# Neurospora crassa NCU06446 Uncharacterized protein [Q7RYX1]

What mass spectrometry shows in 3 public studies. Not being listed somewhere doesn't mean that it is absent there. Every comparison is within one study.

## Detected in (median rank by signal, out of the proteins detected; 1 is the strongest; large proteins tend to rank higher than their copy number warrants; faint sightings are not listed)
• conidia  rank 1200 of 3600 (1 study)
• mycelium  rank 1600 of 3600 (1 study)
• cultured cells  rank 1600 of 3200 (2 studies, 1100 to 2100)